## GlcCer 38:1;O2

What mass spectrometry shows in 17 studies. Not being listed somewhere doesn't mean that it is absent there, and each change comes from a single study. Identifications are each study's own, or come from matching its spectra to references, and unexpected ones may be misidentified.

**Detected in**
blood serum (Homo sapiens)  2 studies
blood plasma (Homo sapiens)  2 studies
basal ganglia (Mus musculus)  2 studies
cerebellum (Mus musculus)  2 studies
cerebral cortex (Mus musculus)  2 studies
hippocampus (Mus musculus)  2 studies
hypothalamus (Mus musculus)  2 studies
medulla (Mus musculus)  2 studies
midbrain (Mus musculus)  2 studies
olfactory bulb (Mus musculus)  2 studies
pons (Mus musculus)  2 studies
thalamus (Mus musculus)  2 studies
duodenum (Canis lupus familiaris)  1 study
ileum (Canis lupus familiaris)  1 study
colon (Canis lupus familiaris)  1 study
rectum (Canis lupus familiaris)  1 study
MDA-MB-468 cells (Homo sapiens)  1 study
urine (Homo sapiens)  1 study
kidney (Homo sapiens)  1 study
jejunum lumen (Homo sapiens)  1 study
stool (Homo sapiens)  1 study
juvenile whole animal (Metacarcinus magister)  1 study
gastric antrum (Mus musculus)  1 study
gastric corpus (Mus musculus)  1 study
lung airways (Mus musculus)  1 study
blood serum (Mus musculus)  1 study
blood serum (Mus musculus with Toxoplasma gondii)  1 study

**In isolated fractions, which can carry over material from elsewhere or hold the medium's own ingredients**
culture medium (Cricetulus griseus)  1 study
gastric antrum, isolated glands (Mus musculus)  1 study
gastric corpus, isolated glands (Mus musculus)  1 study

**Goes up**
370 µM homocysteine for 24 h vs 100 µM methionine at 0 h [human MDA-MB-468 breast cancer cells]: 1.8-fold (n=4)
370 µM homocysteine for 48 h vs 100 µM methionine at 0 h [human MDA-MB-468 breast cancer cells]: 1.5-fold (n=4)

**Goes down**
focal segmental glomerulosclerosis vs healthy [human urine]: 2.1-fold (n=9)

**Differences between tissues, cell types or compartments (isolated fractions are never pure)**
cerebellum vs cerebral cortex, both 16 weeks old [Mus musculus]: 2.2-fold higher (n=16)
olfactory bulb vs cerebral cortex [brain regions of 92-week-old wild-type C57BL/6N mice]: 1.6-fold lower (n=15)